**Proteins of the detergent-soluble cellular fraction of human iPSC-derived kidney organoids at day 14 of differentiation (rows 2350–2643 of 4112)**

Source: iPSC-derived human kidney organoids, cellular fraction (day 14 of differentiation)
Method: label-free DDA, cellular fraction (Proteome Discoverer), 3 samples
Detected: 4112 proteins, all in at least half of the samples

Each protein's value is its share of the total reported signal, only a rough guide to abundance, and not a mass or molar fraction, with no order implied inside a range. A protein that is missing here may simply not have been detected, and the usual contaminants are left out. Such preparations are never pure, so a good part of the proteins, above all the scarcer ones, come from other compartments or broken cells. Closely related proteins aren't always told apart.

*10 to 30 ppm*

| Gene name | Accession | Protein name |
| --- | --- | --- |
| A0A087WYN9 | A0A087WYN9 | ATP-dependent RNA helicase Dhx29 |
| A0A087WYW7 | A0A087WYW7 | Protein Hikeshi |
| AARSD1 | Q9BTE6 | Alanyl-tRNA editing protein Aarsd1 |
| ABHD11 | Q8NFV4 | sn-1-specific diacylglycerol lipase ABHD11 |
| ABHD16A | O95870 | Phosphatidylserine lipase ABHD16A |
| ABI1 | Q8IZP0 | Abl interactor 1 |
| ABRACL | Q9P1F3 | Costars family protein ABRACL |
| ACAA1 | B4DEN6 | cDNA FLJ55549, highly similar to 3-ketoacyl-CoA thiolase, peroxisomal |
| ACAD8 | Q9UKU7 | Isobutyryl-CoA dehydrogenase, mitochondrial |
| ACTR10 | V9GYX7 | Actin-related protein 10 |
| AKAP8 | Q8NE02 | AKAP8 protein |
| AKR1C2 | P52895 | Aldo-keto reductase family 1 member C2 |
| AKT1 | B3KVH4 | cDNA FLJ16549 fis, clone PLACE7003657, highly similar to RAC-alpha serine/threonine-protein kinase |
| ALCAM | Q13740 | CD166 antigen |
| AMPD2 | B2RB47 | AMP deaminase |
| ANO10 | Q9NW15 | Anoctamin-10 |
| AP1S1 | H7C1E4 | AP-1 complex subunit sigma-1A |
| AP3S1 | B2R4I8 | cDNA, FLJ92106, highly similar to Homo sapiens adaptor-related protein complex 3, sigma 1 subunit(AP3S1), mRNA |
| APPL2 | B3KMB9 | cDNA FLJ10659 fis, clone NT2RP2006071, highly similar to DCC-interacting protein 13 beta |
| ARF5 | P84085 | ADP-ribosylation factor 5 |
| ARFGAP2 | Q8N6H7 | ADP-ribosylation factor GTPase-activating protein 2 |
| ARHGEF7 | B7Z6G2 | cDNA FLJ56152, highly similar to Rho guanine nucleotide exchange factor 7 |
| ARL1 | F8VYN9 | ADP-ribosylation factor-like protein 1 |
| ASF1A | Q9Y294 | Histone chaperone ASF1A |
| ATL3 | Q6DD88 | Atlastin-3 |
| ATM | Q13315 | Serine-protein kinase ATM |
| ATP2C1 | P98194 | Calcium-transporting ATPase type 2C member 1 |
| B4DYW0 | B4DYW0 | mannosyltransferase |
| BCKDK | O14874 | Branched-chain alpha-ketoacid dehydrogenase kinase |
| BRCC3 | P46736 | Lys-63-specific deubiquitinase BRCC36 |
| BRD7 | Q9NPI1 | Bromodomain-containing protein 7 |
| BUD31 | P41223 | Protein BUD31 homolog |
| CAPN5 | O15484 | Calpain-5 |
| CBR4 | Q8N4T8 | 3-oxoacyl-[acyl-carrier-protein] reductase |
| CCDC134 | Q9H6E4 | Coiled-coil domain-containing protein 134 |
| CCDC25 | Q7Z5U5 | CCDC25 protein |
| CCDC88C | Q9P219 | Protein Daple |
| CD2AP | Q9Y5K6 | CD2-associated protein |
| CDH6 | P55285 | Cadherin-6 |
| CDK2 | P24941 | Cyclin-dependent kinase 2 |
| CDK6 | Q00534 | Cyclin-dependent kinase 6 |
| CDV3 | Q9UKY7 | Protein CDV3 homolog |
| CETN2 | P41208 | Centrin-2 |
| CHD3 | Q12873 | Chromodomain-helicase-DNA-binding protein 3 |
| CHMP1A | F8VUA2 | Charged multivesicular body protein 1a |
| CHMP5 | Q9NZZ3 | Charged multivesicular body protein 5 |
| CLTA | P09496 | Clathrin light chain A |
| CLU | P10909 | Clusterin |
| CNOT3 | O75175 | CCR4-NOT transcription complex subunit 3 |
| CNTFR | A0A0A0N0N2 | CNTFR isoform 3 |
| COL3A1 | P02461 | Collagen alpha-1(III) chain |
| CPPED1 | Q9BRF8 | Serine/threonine-protein phosphatase CPPED1 |
| CREB1 | P16220 | Cyclic AMP-responsive element-binding protein 1 |
| CRNKL1 | Q69YP1 | Uncharacterized protein DKFZp762M013 |
| CTSL | A5PLM9 | Cathepsin L1 |
| CWC15 | Q9P013 | Spliceosome-associated protein CWC15 homolog |
| CXADR | P78310 | Coxsackievirus and adenovirus receptor |
| DBR1 | Q9UK59 | Lariat debranching enzyme |
| DCPS | Q96C86 | m7GpppX diphosphatase |
| DDI2 | Q5TDH0 | Protein DDI1 homolog 2 |
| DDX52 | Q9Y2R4 | Probable ATP-dependent RNA helicase DDX52 |
| DERL1 | E5RGY0 | Derlin |
| DHRS7B | A0A0C4DGQ8 | Dehydrogenase/reductase SDR family member 7B |
| DHX38 | Q92620 | Pre-mRNA-splicing factor ATP-dependent RNA helicase PRP16 |
| DHX57 | Q6P158 | Putative ATP-dependent RNA helicase DHX57 |
| DIDO1 | Q9BTC0 | Death-inducer obliterator 1 |
| DIMT1 | A8K9K8 | rRNA adenine N(6)-methyltransferase |
| DIS3L2 | Q8IYB7 | DIS3-like exonuclease 2 |
| DLGAP4 | Q9Y2H0 | Disks large-associated protein 4 |
| DMAP1 | Q9NPF5 | DNA methyltransferase 1-associated protein 1 |
| DNMT3A | Q9Y6K1 | DNA (cytosine-5)-methyltransferase 3A |
| DRG2 | P55039 | Developmentally-regulated GTP-binding protein 2 |
| DSG2 | Q14126 | Desmoglein-2 |
| DYNLRB1 | B4DFR2 | cDNA FLJ59194, moderately similar to Dynein light chain 2A, cytoplasmic |
| EED | O75530 | Polycomb protein EED |
| EEF1E1 | O43324 | Eukaryotic translation elongation factor 1 epsilon-1 |
| EEFSEC | P57772 | Selenocysteine-specific elongation factor |
| EGFR | Q2TTR7 | Receptor protein-tyrosine kinase |
| EHMT2 | A2ABF8 | Histone-lysine N-methyltransferase EHMT2 |
| EI24 | E9PM05 | Etoposide-induced protein 2.4 homolog |
| ELMO2 | B4DRL5 | cDNA FLJ60834, highly similar to Engulfment and cell motility protein 2 (CED-12 homolog A) |
| ELP2 | Q6IA86 | Elongator complex protein 2 |
| ELP3 | B4DPB7 | elongator complex protein 3 |
| EMC8 | M0R1B0 | ER membrane protein complex subunit 8 |
| ENO2 | P09104 | Gamma-enolase |
| EP300 | Q09472 | Histone acetyltransferase p300 |
| EP400 | Q96L91 | E1A-binding protein p400 |
| EPB41L5 | Q9HCM4 | Band 4.1-like protein 5 |
| ERBB2IP | Q1RMC9 | ERBB2IP protein |
| ERLEC1 | Q96DZ1 | Endoplasmic reticulum lectin 1 |
| EXOC4 | B7Z321 | cDNA FLJ53330, highly similar to Exocyst complex component 4 |
| EXOSC2 | Q13868 | Exosome complex component RRP4 |
| FAM169A | D6RB01 | Soluble lamin-associated protein of 75 kDa |
| FAM98A | I6L9E8 | family with sequence similarity 98, member A |
| FAR1 | Q8WVX9 | Fatty acyl-CoA reductase 1 |
| FBN3 | A8KAY2 | fibrillin 3 |
| FIBP | O43427 | Acidic fibroblast growth factor intracellular-binding protein |
| FREM1 | Q5H8C1 | FRAS1-related extracellular matrix protein 1 |
| FRG1 | Q14331 | Protein FRG1 |
| FSTL1 | Q12841 | Follistatin-related protein 1 |
| FTSJ3 | Q8IY81 | pre-rRNA 2'-O-ribose RNA methyltransferase FTSJ3 |
| GALM | Q96C23 | Galactose mutarotase |
| GBA | A0A0G2JLB3 | glucosylceramidase |
| GCAT | O75600 | 2-amino-3-ketobutyrate coenzyme A ligase, mitochondrial |
| GFUS | Q13630 | GDP-L-fucose synthase |
| GGCT | O75223 | Gamma-glutamylcyclotransferase |
| GIT1 | J3QRU8 | ARF GTPase-activating protein GIT1 |
| GLUL | P15104 | Glutamine synthetase |
| GNAQ | P50148 | Guanine nucleotide-binding protein G(q) subunit alpha |
| GOLGA4 | H0Y6I0 | Golgin subfamily A member 4 |
| GSTA4 | O15217 | Glutathione S-transferase A4 |
| GTF2F2 | P13984 | General transcription factor IIF subunit 2 |
| GTPBP6 | O43824 | Putative GTP-binding protein 6 |
| GUK1 | B1ANG9 | guanylate kinase |
| HCCS | P53701 | Holocytochrome c-type synthase |
| HEXA | Q9BVJ8 | HexA protein |
| HOMER3 | Q5U0L9 | homer homolog 3 (Drosophila) |
| HPF1 | Q9NWY4 | Histone PARylation factor 1 |
| HSPA13 | P48723 | Heat shock 70 kDa protein 13 |
| HSPA2 | P54652 | Heat shock-related 70 kDa protein 2 |
| HZGJ | Q86YQ0 | Dynein axonemal assembly factor 10 |
| IDE | P14735 | Insulin-degrading enzyme |
| IDH3G | P51553 | Isocitrate dehydrogenase [NAD] subunit gamma, mitochondrial |
| INTS11 | Q5TA45 | Integrator complex subunit 11 |
| IRF2BP2 | Q7Z5L9 | Interferon regulatory factor 2-binding protein 2 |
| IWS1 | B4DGM5 | cDNA FLJ53983, highly similar to IWS1 homolog |
| J3KNN5 | J3KNN5 | Probable ATP-dependent RNA helicase DDX41 |
| KCTD12 | B3KY04 | cDNA FLJ46506 fis, clone THYMU3030752, highly similar to BTB/POZ domain-containing protein KCTD12 |
| KIAA2013 | Q8IYS2 | Uncharacterized protein KIAA2013 |
| KNOP1 | Q1ED39 | Lysine-rich nucleolar protein 1 |
| LACTB2 | Q53H82 | Endoribonuclease LACTB2 |
| LAMTOR2 | Q9Y2Q5 | Ragulator complex protein LAMTOR2 |
| LAMTOR3 | Q9UHA4 | Ragulator complex protein LAMTOR3 |
| LEMD2 | Q8NC56 | LEM domain-containing protein 2 |
| LEMD3 | Q9Y2U8 | Inner nuclear membrane protein Man1 |
| LEO1 | Q8WVC0 | RNA polymerase-associated protein LEO1 |
| LIG1 | F5GZ28 | DNA ligase |
| LRRN4 | Q8WUT4 | Leucine-rich repeat neuronal protein 4 |
| LRWD1 | Q9UFC0 | Leucine-rich repeat and WD repeat-containing protein 1 |
| LSAMP | Q13449 | Limbic system-associated membrane protein |
| LSM7 | Q9UK45 | U6 snRNA-associated Sm-like protein LSm7 |
| LTBP1 | Q14766 | Latent-transforming growth factor beta-binding protein 1 |
| MAN2A1 | Q16706 | Alpha-mannosidase 2 |
| MAVS | Q7Z434 | Mitochondrial antiviral-signaling protein |
| MECR | Q9BV79 | Enoyl-[acyl-carrier-protein] reductase, mitochondrial |
| MED17 | A0A1W2PS27 | mediator of RNA polymerase II transcription subunit 17 |
| METTL3 | Q86U44 | N(6)-adenosine-methyltransferase catalytic subunit METTL3 |
| METTL7A | B4DDW1 | cDNA FLJ52156, moderately similar to Mus musculus methyltransferase like 7A (Mettl7a), mRNA |
| MIA2 | G3V599 | Endoplasmic reticulum export factor CTAGE5 |
| MICAL1 | A0A1S5UZH2 | Protein-methionine sulfoxide oxidase |
| MIPEP | Q99797 | Mitochondrial intermediate peptidase |
| MORF4L1 | H0YMJ0 | Mortality factor 4-like protein 1 |
| MRPL10 | B4DEH0 | mitochondrial ribosomal protein L10, isoform CRA_d |
| MRPL2 | Q5T653 | Large ribosomal subunit protein uL2m |
| MRPL33 | O75394 | Large ribosomal subunit protein bL33m |
| MRPL51 | Q4U2R6 | Large ribosomal subunit protein mL51 |
| MRPS12 | O15235 | Small ribosomal subunit protein uS12m |
| MRPS21 | P82921 | Small ribosomal subunit protein bS21m |
| MST4 | Q8NBY1 | serine/threonine-protein kinase 26 |
| MTA3 | E7EQY4 | Metastasis-associated protein MTA3 |
| MTG1 | U3KQ69 | Mitochondrial GTPase 1 |
| MXRA5 | Q9NR99 | Matrix-remodeling-associated protein 5 |
| NAT14 | Q8WUY8 | Probable N-acetyltransferase 14 |
| NCBP3 | Q53F19 | Nuclear cap-binding protein subunit 3 |
| ND1 | J7HKC6 | NADH-ubiquinone oxidoreductase chain 1 |
| NDRG2 | Q8TDR6 | cytoplasmic protein Ndr1 |
| NDUFA5 | Q16718 | NADH dehydrogenase [ubiquinone] 1 alpha subcomplex subunit 5 |
| NECAP2 | Q9NVZ3 | Adaptin ear-binding coat-associated protein 2 |
| NELFCD | X6RLT1 | Negative elongation factor C/D |
| NFYA | P23511 | Nuclear transcription factor Y subunit alpha |
| NFYC | E9PI99 | Nuclear transcription factor Y subunit gamma |
| NHLRC2 | Q8NBF2 | NHL repeat-containing protein 2 |
| NHP2 | D6RCB9 | H/ACA ribonucleoprotein complex subunit 2 |
| NMT2 | B3KT39 | Glycylpeptide N-tetradecanoyltransferase |
| NRD1 | G3V1R5 | Nardilysin |
| NT5C2 | A8K6K2 | cDNA FLJ75877, highly similar to Homo sapiens 5'-nucleotidase, cytosolic II (NT5C2), mRNA |
| NUDCD2 | Q8WVJ2 | NudC domain-containing protein 2 |
| NUPL1 | B4E0K0 | cDNA FLJ52820, highly similar to Nucleoporin p58/p45 |
| OARD1 | Q9Y530 | ADP-ribose glycohydrolase OARD1 |
| OPA3 | Q9H6K4 | Optic atrophy 3 protein |
| ORMDL1 | Q9P0S3 | ORM1-like protein 1 |
| OSBPL1A | B3KU11 | Oxysterol-binding protein |
| PAAF1 | Q9BRP4 | Proteasomal ATPase-associated factor 1 |
| PALS2 | Q9NZW5 | Protein PALS2 |
| PARVA | J3KNQ4 | alpha-parvin |
| PBX1 | H0YLF5 | pre-B-cell leukemia transcription factor 1 |
| PCGF2 | J3KT13 | Polycomb group RING finger protein 2 |
| PCM1 | B9EIS5 | PCM1 protein |
| PCYT1A | P49585 | Choline-phosphate cytidylyltransferase A |
| PDE12 | F6T1Q0 | 2',5'-phosphodiesterase 12 |
| PDLIM7 | Q9NR12 | PDZ and LIM domain protein 7 |
| PDP1 | B3KPZ7 | cDNA FLJ32517 fis, clone SMINT1000117, highly similar to Pyruvate dehydrogenase (lipoamide)-phosphatase 1 |
| PDXDC1 | Q6P996 | Pyridoxal-dependent decarboxylase domain-containing protein 1 |
| PGLS | O95336 | 6-phosphogluconolactonase |
| PKN2 | Q16513 | Serine/threonine-protein kinase N2 |
| PLXND1 | Q9Y4D7 | Plexin-D1 |
| POGLUT1 | Q8NBL1 | Protein O-glucosyltransferase 1 |
| POLD3 | B7ZAQ5 | cDNA, FLJ79269, highly similar to DNA polymerase subunit delta 3 |
| POLR1A | B7ZKR9 | DNA-directed RNA polymerase subunit |
| POLR2C | P19387 | DNA-directed RNA polymerase II subunit RPB3 |
| POLR2G | P62487 | DNA-directed RNA polymerase II subunit RPB7 |
| PPHLN1 | Q8NEY8 | Periphilin-1 |
| PPIP5K2 | O43314 | Inositol hexakisphosphate and diphosphoinositol-pentakisphosphate kinase 2 |
| PPM1F | P49593 | Protein phosphatase 1F |
| PPP4C | H3BV22 | Serine/threonine-protein phosphatase |
| PPWD1 | Q96BP3 | Peptidylprolyl isomerase domain and WD repeat-containing protein 1 |
| PRKG1 | Q13976 | cGMP-dependent protein kinase 1 |
| PTPN2 | K7EQG9 | Tyrosine-protein phosphatase non-receptor type |
| Q86U75 | Q86U75 | dihydropyrimidinase-like 2 |
| RAB3B | A0A0A1HAV6 | H.sapiens ras-related Hrab3B protein |
| RAB3GAP2 | Q9H2M9 | Rab3 GTPase-activating protein non-catalytic subunit |
| RAB4A | A0A0A1HAV9 | H.sapiens ras-related Hrab4 protein |
| RABL6 | Q3YEC7 | Rab-like protein 6 |
| RAI14 | Q9P0K7 | Ankycorbin |
| RALB | P11234 | Ras-related protein Ral-B |
| RANBP10 | Q6VN20 | Ran-binding protein 10 |
| RBBP5 | B4DMM7 | cDNA FLJ59722, highly similar to Retinoblastoma-binding protein 5 |
| RBM28 | Q9NW13 | RNA-binding protein 28 |
| RBM42 | Q9BTD8 | RNA-binding protein 42 |
| RBM47 | A0AV96 | RNA-binding protein 47 |
| RCC1L | Q96I51 | RCC1-like G exchanging factor-like protein |
| RCOR3 | Q9P2K3 | REST corepressor 3 |
| RIC8A | Q9NPQ8 | Chaperone Ric-8A |
| RIF1 | Q5UIP0 | Telomere-associated protein RIF1 |
| RMDN1 | Q96DB5 | Regulator of microtubule dynamics protein 1 |
| RNF40 | O75150 | E3 ubiquitin-protein ligase BRE1B |
| ROCK1 | A0A0U1RQV4 | Rho-associated protein kinase 1 |
| RPF2 | Q9H7B2 | Ribosome production factor 2 homolog |
| RPRD2 | Q5VT52 | Regulation of nuclear pre-mRNA domain-containing protein 2 |
| RRAS2 | P62070 | Ras-related protein R-Ras2 |
| RTF1 | Q92541 | RNA polymerase-associated protein RTF1 homolog |
| RTN4IP1 | Q8WWV3 | NAD(P)H oxidoreductase RTN4IP1, mitochondrial |
| S100A11 | B2R5H0 | Protein S100 |
| SCUBE3 | Q8IX30 | Signal peptide, CUB and EGF-like domain-containing protein 3 |
| SDAD1 | B4DT66 | cDNA FLJ55367, highly similar to Rattus norvegicus SDA1 domain containing 1 (Sdad1), mRNA |
| SEC24D | B3KM89 | cDNA FLJ10528 fis, clone NT2RP2000943, highly similar to Protein transport protein Sec24D |
| SEC61A2 | F8W776 | Protein transport protein Sec61 subunit alpha isoform 2 |
| SENP3 | Q9H4L4 | Sentrin-specific protease 3 |
| SERPINB9 | P50453 | Serpin B9 |
| SETMAR | B4DND2 | cDNA FLJ54643, highly similar to Homo sapiens SET domain and mariner transposase fusion gene (SETMAR), mRNA |
| SH3GLB1 | Q9Y371 | Endophilin-B1 |
| SLC35B2 | B3KVY9 | cDNA FLJ41755 fis, clone HSYRA2009102, highly similar to Adenosine 3'-phospho 5'-phosphosulfate transporter 1 |
| SMAP | O00193 | Small acidic protein |
| SMARCD2 | Q92925 | SWI/SNF-related matrix-associated actin-dependent regulator of chromatin subfamily D member 2 |
| SORT1 | Q99523 | Sortilin |
| SQOR | Q9Y6N5 | Sulfide:quinone oxidoreductase, mitochondrial |
| SRPK2 | P78362 | SRSF protein kinase 2 |
| SRSF4 | A0A0D9SEM4 | Serine/arginine-rich-splicing factor 4 |
| STRN3 | A0AV58 | Striatin, calmodulin binding protein 3 |
| STRN4 | Q9NRL3 | Striatin-4 |
| STX4 | Q12846 | Syntaxin-4 |
| SULT1A1 | P50225 | Sulfotransferase 1A1 |
| SVIL | O95425 | Supervillin |
| TARS2 | Q9BW92 | Threonine--tRNA ligase, mitochondrial |
| TATDN1 | G5EA19 | Putative deoxyribonuclease TATDN1 |
| TCAF1 | Q9Y4C2 | TRPM8 channel-associated factor 1 |
| TCF25 | Q9BQ70 | Ribosome quality control complex subunit TCF25 |
| THOC6 | Q86W42 | THO complex subunit 6 |
| THUMPD1 | O60362 | Uncharacterized protein 44M2.1 |
| TMA16 | H0Y9X1 | translation machinery-associated protein 16 |
| TMED5 | Q9Y3A6 | Transmembrane emp24 domain-containing protein 5 |
| TMEM209 | Q96SK2 | Transmembrane protein 209 |
| TMLHE | Q9NVH6 | Trimethyllysine dioxygenase, mitochondrial |
| TOLLIP | Q9H0E2 | Toll-interacting protein |
| TP53RK | Q96S44 | EKC/KEOPS complex subunit TP53RK |
| TRAM1 | Q15629 | Translocating chain-associated membrane protein 1 |
| TRAP1 | Q9BV61 | Trap1 protein |
| TRIM24 | O15164 | Transcription intermediary factor 1-alpha |
| TRIP12 | Q14669 | E3 ubiquitin-protein ligase TRIP12 |
| TSG101 | F5H442 | tumor susceptibility gene 101 protein |
| UBE2E2 | Q96LR5 | Ubiquitin-conjugating enzyme E2 E2 |
| UBE3A | Q05086 | Ubiquitin-protein ligase E3A |
| UBL5 | Q9BZL1 | Ubiquitin-like protein 5 |
| UBLCP1 | Q8WVY7 | Ubiquitin-like domain-containing CTD phosphatase 1 |
| UCHL5 | H0Y6Y4 | Ubiquitin carboxyl-terminal hydrolase isozyme L5 |
| UFM1 | H0Y614 | Ubiquitin-fold modifier 1 |
| UNG | P13051 | Uracil-DNA glycosylase |
| USP48 | B7ZKR8 | Usp48 protein |
| UTP15 | Q8TED0 | U3 small nucleolar RNA-associated protein 15 homolog |
| VAMP8 | Q9BV40 | Vesicle-associated membrane protein 8 |
| VIRMA | Q69YN4 | Protein virilizer homolog |
| VKORC1L1 | Q8N0U8 | Vitamin K epoxide reductase complex subunit 1-like protein 1 |
| VPS13C | Q709C8 | Intermembrane lipid transfer protein VPS13C |
| VPS33A | Q96AX1 | Vacuolar protein sorting-associated protein 33A |
| VPS51 | Q9UID3 | Vacuolar protein sorting-associated protein 51 homolog |
| WDR43 | Q15061 | WD repeat-containing protein 43 |
| WTAP | Q15007 | Pre-mRNA-splicing regulator WTAP |
| XPC | A0A024R2M8 | xeroderma pigmentosum, complementation group C, isoform CRA_a |
| YKT6 | O15498 | Synaptobrevin homolog YKT6 |
| YTHDF3 | Q658Z6 | Uncharacterized protein DKFZp451J085 |
| ZC3HC1 | Q86WB0 | Zinc finger C3HC-type protein 1 |
| ZNF346 | Q9UL40 | Zinc finger protein 346 |
| ZNF423 | B7Z9C7 | cDNA FLJ55885, highly similar to Homo sapiens zinc finger protein 423 (ZNF423), mRNA |
| ZNF768 | H3BS42 | Zinc finger protein 768 |